Zea mays LOC100283301 6,7-dimethyl-8-ribityllumazine synthase

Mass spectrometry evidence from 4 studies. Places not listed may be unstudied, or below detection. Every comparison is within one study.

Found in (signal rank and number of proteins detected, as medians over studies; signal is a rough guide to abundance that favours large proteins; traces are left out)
• leaf; no. 600 of 1500 (3 studies, 470 to 1000)
• root; no. 1200 of 2200 (1 study)

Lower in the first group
• leaves of popcorn inbred line P2 (high nitrogen use efficiency) at V6 stage; low nitrogen (10% N) vs high nitrogen (100% N): 2.4× (n=3)
• leaves of popcorn maize seedlings of the osmotic-sensitive inbred line 1877-3; PEG osmotic stress vs control in sensitive line: 2.6× (n=3)